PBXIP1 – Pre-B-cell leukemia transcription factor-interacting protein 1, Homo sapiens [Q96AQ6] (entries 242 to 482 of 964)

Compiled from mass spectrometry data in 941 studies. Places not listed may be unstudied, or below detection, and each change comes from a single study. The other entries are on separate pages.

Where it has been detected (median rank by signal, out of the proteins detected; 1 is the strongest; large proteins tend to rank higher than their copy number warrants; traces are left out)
- iPSC-derived macrophages	no. 2100 of 7200 (2 studies, 2000 to 2300)
- HK-2 cells	no. 1700 of 4600 (2 studies, 840 to 2600)
- lung airway cells	no. 980 of 1500 (1 study)
- urinary bladder	no. 1700 of 4600 (1 study)
- organotypic epidermis	no. 2100 of 6700 (1 study)
- low-grade serous ovarian carcinoma cell lines	no. 1900 of 5500 (1 study)
- esophagus	no. 2000 of 5800 (3 studies, 1700 to 3200)
- D283 Med cells	no. 2500 of 9600 (1 study)
- neural stem cells	no. 2300 of 8400 (2 studies, 1700 to 3000)
- lymph node	no. 1200 of 2000 (1 study)
- HMC3 cells	no. 2300 of 8100 (2 studies, 1600 to 3000)
- A549 cells	no. 2100 of 6700 (22 studies, middle half 1900 to 3100)
- metastatic tumor	no. 1200 of 2100 (1 study)
- PC-3 cells	no. 2100 of 6600 (8 studies, middle half 1800 to 2300)
- adipose tissue mast cells	no. 1400 of 3000 (1 study)
- enteroids	no. 2100 of 6300 (1 study)
- 1BR3-hTERT cells	no. 2300 of 7400 (1 study)
- cytotrophoblast progenitor cells	no. 1400 of 2900 (1 study)
- podocytes	no. 1400 of 2700 (2 studies, 1300 to 1400)
- iPSC-derived microglia	no. 2200 of 6700 (2 studies, 1200 to 3100)
- kidney	no. 1900 of 5200 (2 studies, 1700 to 2100)
- lung	no. 1500 of 3400 (7 studies, 1300 to 3600)
- thyroid	no. 1200 of 1900 (2 studies, 1000 to 1300)
- CD8+ CAR-T cells	no. 2100 of 6400 (1 study)
- ovary	no. 1600 of 3600 (2 studies, 1400 to 1800)
- articular chondrocytes	no. 2300 of 7200 (1 study)
- HFE145 cells	no. 1300 of 2400 (1 study)
- Huh7 cells (Homo sapiens with Severe acute respiratory syndrome coronavirus 2)	no. 2000 of 5900 (2 studies, 2000 to 2100)
- bone marrow mesenchymal stromal cells	no. 1900 of 4800 (2 studies, 1700 to 2100)
- lung adenocarcinoma cells	no. 2300 of 7100 (2 studies, 1300 to 3300)
- skin-derived mast cells	no. 1700 of 4100 (1 study)
- femoral artery	no. 1600 of 3600 (1 study)
- A549-ACE2 cells	no. 2100 of 6000 (2 studies, 860 to 3300)
- pancreatic tumor	no. 2500 of 8200 (2 studies, 2200 to 2700)
- aortic endothelial cells	no. 2100 of 6100 (2 studies, 1900 to 2400)
- liver spheroids	no. 2100 of 5900 (1 study)
- breast tumor	no. 1900 of 4600 (5 studies, 620 to 2600)
- heart left ventricle	no. 2000 of 5500 (3 studies, 1800 to 2100)
- trophectoderm stem cells	no. 1500 of 3000 (1 study)
- medulloblastoma	no. 2500 of 8200 (1 study)
- Purkinje cells	no. 1600 of 3400 (1 study)
- MO3.13 cells	no. 1300 of 2400 (2 studies, 510 to 2200)
- UPMD2 cells	no. 1500 of 3200 (1 study)
- HT-1080 cells	no. 2500 of 8500 (2 studies, 2000 to 3100)
- medulloblastoma tumor	no. 2500 of 8300 (1 study)
- spleen	no. 1600 of 3200 (1 study)
- cortical organoids	no. 1900 of 4900 (3 studies, 820 to 3900)
- skin mast cells	no. 1500 of 2900 (1 study)
- A549-hACE2 cells	no. 2300 of 6700 (1 study)
- SW1710 cells	no. 1400 of 2500 (1 study)
- intestinal epithelial cell monolayers	no. 2100 of 5500 (1 study)
- hTERT-BJ-5ta fibroblasts	no. 1300 of 2300 (1 study)
- activated CD4+ T cells	no. 1600 of 3400 (1 study)
- brain endothelial cells	no. 2600 of 8500 (1 study)
- visceral adipose tissue	no. 1400 of 2400 (2 studies, 1300 to 1400)
- melanoma tumor	no. 1500 of 2700 (1 study)
- T cells	no. 1900 of 4800 (4 studies, 1300 to 3100)
- LM2 cells	no. 2400 of 7400 (1 study)
- AC16 cells	no. 2300 of 6500 (2 studies, 2000 to 2500)
- CD8+ T cells	no. 1400 of 2600 (1 study)
- cartilage chondrocytes	no. 1600 of 3100 (1 study)
- T47D cells	no. 2200 of 5700 (4 studies, 1500 to 2800)
- HepG2 cells	no. 2300 of 6400 (18 studies, middle half 1500 to 3100)
- cerebellum	no. 1700 of 3700 (4 studies, 1500 to 2200)
- 1411H cells	no. 1300 of 2100 (1 study)
- SNU-423 cells	no. 2300 of 6600 (1 study)
- placenta	no. 1400 of 2500 (1 study)
- iPSC-derived myoblasts	no. 2200 of 5700 (1 study)
- WI-38 cells	no. 1400 of 2500 (1 study)
- MD55A3 cells	no. 2500 of 7700 (1 study)
- MNT-1 cells	no. 2200 of 5800 (2 studies, 1300 to 3000)
- HFFF-TERT fibroblasts	no. 2400 of 6900 (2 studies, 2000 to 2800)
- HUVEC	no. 2500 of 7500 (4 studies, 1400 to 3300)
- carotid atherosclerotic plaque	no. 1900 of 4400 (1 study)
- C-28/I2 cells	no. 1800 of 3800 (1 study)
- mature monocyte-derived dendritic cells	no. 1800 of 3800 (1 study)
- endothelial colony forming cells	no. 2700 of 8300 (1 study)
- bronchial epithelial cells (Homo sapiens with Severe acute respiratory syndrome coronavirus 2)	no. 2100 of 5400 (1 study)
- fibroblasts	no. 2400 of 6800 (5 studies, 1600 to 3000)
- left ventricle	no. 2100 of 5000 (5 studies, 2000 to 2300)
- dorsolateral prefrontal cortex	no. 1600 of 2800 (1 study)
- BT-474 cells	no. 2600 of 7700 (2 studies, 2500 to 2700)
- IGROV1 cells	no. 2100 of 5200 (1 study)
- frontal cortex	no. 1900 of 3900 (4 studies, 1400 to 2300)
- mature monocyte-derived dendritic cells (Homo sapiens with human herpesvirus 2)	no. 1800 of 3800 (1 study)
- Flp-In T-REx 293 cells	no. 2700 of 8300 (1 study)
- A549-hACE2 cells (Homo sapiens with Severe acute respiratory syndrome coronavirus 2)	no. 2400 of 6700 (1 study)
- Hs 578T cells	no. 2200 of 5600 (2 studies, 970 to 3500)
- pancreatic tumor epithelium	no. 1700 of 3200 (1 study)
- A549-ACE2 cells (Homo sapiens with Severe acute respiratory syndrome coronavirus 2)	no. 2300 of 6000 (2 studies, 770 to 3900)
- temporal lobe	no. 1800 of 3800 (1 study)
- IMR-90 cells	no. 2600 of 7500 (1 study)
- glioma stem cells	no. 2500 of 7000 (3 studies, 2100 to 3100)
- ACH-3P cells	no. 1500 of 2600 (1 study)
- pancreatic cancer cells	no. 2500 of 7000 (2 studies, 1700 to 3400)
- right atrial appendage	no. 1900 of 3900 (1 study)
- fibroblastic foci	no. 1600 of 2700 (1 study)
- bronchial epithelial cells (Homo sapiens with Severe acute respiratory syndrome-related coronavirus)	no. 2200 of 5400 (1 study)
- iPSC-derived midbrain dopaminergic neurons	no. 2500 of 6800 (2 studies, 1900 to 3100)
- cerebral organoids	no. 2400 of 6500 (6 studies, 1800 to 3800)
- naive T cells	no. 2200 of 5400 (1 study)
- embryonic stem cells	no. 2500 of 7100 (6 studies, 1700 to 3600)
- mitral valve	no. 1600 of 3000 (1 study)
- middle temporal gyrus	no. 1700 of 3200 (1 study)
- MCF-7 cells	no. 2500 of 6700 (16 studies, middle half 2100 to 3200)
- peripheral blood mononuclear cells	no. 2400 of 6100 (4 studies, 1700 to 2900)
- CHME3 cells	no. 1900 of 3800 (1 study)
- mesenchymal stem cells	no. 2100 of 4800 (4 studies, 810 to 3700)
- sputum	no. 1600 of 2600 (1 study)
- NIH:OVCAR-3 cells	no. 2200 of 4900 (1 study)
- COR-L24 cells	no. 2800 of 8500 (1 study)
- A549 cells (Homo sapiens with Severe acute respiratory syndrome coronavirus 2)	no. 2300 of 5500 (2 studies, 970 to 3600)
- SK-N-SH cells (Homo sapiens with Japanese encephalitis virus)	no. 1700 of 3200 (1 study)
- U-87 MG cells	no. 2200 of 5200 (4 studies, 1400 to 4300)
- neutrophils	no. 1800 of 3200 (3 studies, 1100 to 2600)
- stem cell-derived cerebral organoids	no. 2300 of 5600 (1 study)
- HT-29 cells	no. 2800 of 8000 (4 studies, 1100 to 3100)
- bone marrow leukemic blasts	no. 1400 of 2200 (1 study)
- NCI-H1568 cells	no. 2600 of 7200 (1 study)
- bronchial epithelial cells	no. 2100 of 4600 (2 studies, 2000 to 2200)
- NALM-6 cells	no. 2800 of 8100 (1 study)
- THP-1 cells	no. 2400 of 5900 (13 studies, middle half 1500 to 3000)
- amniotic fluid cells	no. 1600 of 2700 (1 study)
- 92-1 cells	no. 1700 of 2900 (1 study)
- HFFF-TERT fibroblasts (Homo sapiens with Vaccinia virus)	no. 2600 of 6900 (2 studies, 2100 to 3100)
- transplanted colon organoids	no. 2600 of 6700 (1 study)
- sensorimotor cortex	no. 1800 of 3200 (1 study)
- H460 cells	no. 1700 of 3000 (1 study)
- pancreas	no. 2500 of 6300 (2 studies, 2000 to 3000)
- cardiac organoids	no. 2300 of 5200 (2 studies, 1200 to 3300)
- heart	no. 1700 of 2800 (3 studies, 1100 to 1900)
- colon organoids	no. 2300 of 5400 (2 studies, 1900 to 2700)
- monocyte-derived mature dendritic cells (Homo sapiens with Human alphaherpesvirus 2)	no. 2000 of 3900 (1 study)
- CD4+ CAR-T cells	no. 2300 of 5100 (1 study)
- osteoblasts	no. 2700 of 7100 (1 study)
- meninges	no. 1800 of 3100 (1 study)
- HFF-1 cells (Homo sapiens with Monkeypox virus)	no. 1800 of 3000 (1 study)
- SNU-387 cells	no. 2500 of 6300 (2 studies, 2400 to 2700)
- LS180 cells	no. 3300 of 11000 (1 study)
- MCF7 and T47D cells	no. 2700 of 7400 (1 study)
- AGS cells	no. 2300 of 5300 (3 studies, 1900 to 2700)
- induced pluripotent stem cells	no. 2800 of 7700 (14 studies, middle half 2500 to 2900)
- tonsil	no. 2300 of 5000 (1 study)
- kidney cortex	no. 2500 of 6200 (1 study)
- MFM223 and MDA-MB-231 cells	no. 2700 of 6900 (1 study)
- Caco-2 cells	no. 2700 of 6800 (3 studies, 1300 to 2800)
- DKFZ-BT40 cells	no. 2400 of 5600 (1 study)
- monocyte-derived mature dendritic cells	no. 2000 of 3900 (1 study)
- skin organoid epidermis	no. 2700 of 7100 (1 study)
- bone marrow mesenchymal stem cells	no. 2400 of 5500 (2 studies, 1300 to 3500)
- HLE-B3 cells	no. 2200 of 4600 (1 study)
- liver	no. 2400 of 5100 (11 studies, middle half 1900 to 3000)
- HMy2.C1R cells	no. 2900 of 7700 (1 study)
- skull bone marrow	no. 2200 of 4300 (1 study)
- colorectal tumor	no. 2600 of 6100 (3 studies, 2300 to 2800)
- osteosarcoma cells	no. 2800 of 7100 (1 study)
- bladder cancer cell lines	no. 2300 of 4900 (1 study)
- C3A cells	no. 1900 of 3400 (1 study)
- iPSC-derived cardiac cells	no. 2700 of 6800 (1 study)
- lentoid bodies	no. 3100 of 8700 (1 study)
- skull	no. 2200 of 4200 (2 studies, 1600 to 2700)
- U251 cells	no. 2400 of 5400 (3 studies, 1800 to 3900)
- ileum	no. 2000 of 3500 (1 study)
- RPE1 cells	no. 2200 of 4200 (2 studies, 1400 to 3000)
- colon mucosa	no. 2300 of 4600 (2 studies, 2200 to 2300)
- cultured cancer cells	no. 3100 of 8300 (1 study)
- cervical squamous cell carcinoma cells	no. 2700 of 6300 (1 study)
- PNT1A cells	no. 2500 of 5300 (1 study)
- regulatory T cells	no. 1900 of 3100 (1 study)
- HPNE cells	no. 2400 of 4900 (1 study)
- pancreatic stroma	no. 2500 of 5300 (1 study)
- LGG275 astrocytoma cells	no. 2500 of 5300 (1 study)
- NCI-H2030 cells	no. 2500 of 5600 (2 studies, 2100 to 3000)
- cultured breast cell line	no. 2800 of 6900 (1 study)
- THP-1 cells (Homo sapiens with Mycobacterium marinum)	no. 1900 of 3100 (1 study)
- blood neutrophils	no. 2100 of 4000 (7 studies, 1300 to 2800)
- SK-N-SH cells (Homo sapiens with West Nile virus)	no. 1900 of 3200 (1 study)
- gastric cancer cell lines	no. 3000 of 7500 (1 study)
- iPS cells	no. 2900 of 7100 (2 studies, 2700 to 3100)
- colon	no. 2300 of 4400 (5 studies, 250 to 2700)
- head and neck squamous cell carcinoma tumor	no. 3300 of 9200 (1 study)
- 2102Ep cells	no. 1900 of 3200 (1 study)
- HPAC cells	no. 2700 of 6100 (1 study)
- MDA-MB-468 cells	no. 3200 of 8800 (2 studies, 3100 to 3400)
- iPSC-derived dopaminergic neurons	no. 3300 of 8800 (1 study)
- colon goblet cells	no. 2900 of 6800 (1 study)
- keratinocytes	no. 2300 of 4400 (2 studies, 1600 to 3100)
- HaCaT cells	no. 3200 of 8400 (3 studies, 2000 to 4800)
- A549 cells (Homo sapiens with Influenza A virus)	no. 3200 of 8600 (3 studies, 2000 to 3300)
- glioblastoma stem cells	no. 1900 of 2900 (2 studies, 1500 to 2300)
- brown adipocytes	no. 1900 of 3100 (1 study)
- monocyte-derived mature dendritic cells (Homo sapiens with Human alphaherpesvirus 1)	no. 2200 of 3900 (1 study)
- myocardium	no. 1900 of 2800 (1 study)
- fibroblasts (Homo sapiens with human cytomegalovirus)	no. 2900 of 6600 (1 study)
- SW480 cells	no. 2800 of 6500 (5 studies, 2600 to 5300)
- SH-SY5Y cells	no. 3300 of 8400 (9 studies, middle half 2900 to 4300)
- SF188 cells	no. 1900 of 2800 (1 study)
- pancreatic stellate cells	no. 2300 of 4200 (1 study)
- hepatocyte spheroids	no. 2100 of 3400 (2 studies, 2000 to 2200)
- hepatocytes	no. 2300 of 4100 (5 studies, 1600 to 2700)
- induced regulatory T cells	no. 2100 of 3500 (1 study)
- DU145 cells	no. 2800 of 6000 (1 study)
- HPAF-II cells	no. 2500 of 4900 (1 study)
- oral squamous cell carcinoma	no. 2400 of 4600 (1 study)
- KBM-7 cells	no. 3100 of 7500 (1 study)
- HL-60 cells	no. 2600 of 5400 (3 studies, 1800 to 3300)
- gingival fibroblasts (Homo sapiens with Human alphaherpesvirus 1)	no. 2600 of 5200 (1 study)
- microglia	no. 3100 of 7200 (1 study)
- meibomian gland carcinoma cells	no. 2200 of 3800 (1 study)
- bone marrow stromal stem cells	no. 2200 of 3700 (1 study)
- Huh-7 Lunet cells	no. 1900 of 2700 (1 study)
- Caco-2 cells (Homo sapiens with Severe acute respiratory syndrome coronavirus 2)	no. 2600 of 5200 (3 studies, 2600 to 2700)
- sperm	no. 2600 of 5000 (4 studies, 1500 to 3000)
- lung microvascular endothelial cells	no. 2500 of 4600 (1 study)
- SeAx cells	no. 2100 of 3500 (1 study)
- pelvis bone marrow	no. 2700 of 5500 (1 study)
- U937 cells	no. 2500 of 4600 (2 studies, 1900 to 3100)
- luminal progenitor cells	no. 2800 of 5800 (1 study)
- monocyte-derived macrophages	no. 2800 of 5700 (6 studies, 2000 to 3400)
- melanoma	no. 3200 of 7300 (3 studies, 940 to 3700)
- BJ-5ta cells	no. 3000 of 6400 (1 study)
- THP-1 macrophages (Homo sapiens with Vaccinia virus)	no. 3100 of 7200 (1 study)
- SUM159PT cells	no. 2700 of 5400 (2 studies, 2300 to 3200)
- OVSAHO cells	no. 2600 of 5000 (1 study)
- A375R cells	no. 2800 of 5600 (1 study)
- NCI-H1975 cells	no. 2800 of 5500 (2 studies, 1800 to 3800)
- MIA PaCa-2 cells	no. 2900 of 6100 (9 studies, middle half 2400 to 3300)
- THP-1 macrophages	no. 2800 of 5500 (5 studies, 1700 to 3300)
- exocrine pancreas	no. 3100 of 6700 (1 study)
- T24 cells	no. 3300 of 7700 (2 studies, 3300 to 3400)
- colorectal cancer organoids	no. 3000 of 6300 (2 studies, 2400 to 3600)
- iPSC-derived midbrain progenitor cells	no. 3100 of 6700 (1 study)
- dental pulp stem cells	no. 2500 of 4400 (1 study)
- GAMG cells	no. 3200 of 7000 (2 studies, 2400 to 4000)
- cancer cell lines	no. 3100 of 6600 (1 study)
- iPSC-derived cortical neurons	no. 2800 of 5500 (2 studies, 2500 to 3100)
- mature monocyte-derived dendritic cells (Homo sapiens with human herpesvirus 1)	no. 2300 of 3800 (1 study)
- hTERT RPE-1 cells	no. 3300 of 7100 (3 studies, 1700 to 4800)
- MDA-MB-231 cells	no. 3000 of 5900 (17 studies, middle half 2300 to 3000)
- mammary xenograft tumor (Homo sapiens with Mus musculus)	no. 3500 of 8100 (1 study)
- OE19 cells	no. 2200 of 3200 (1 study)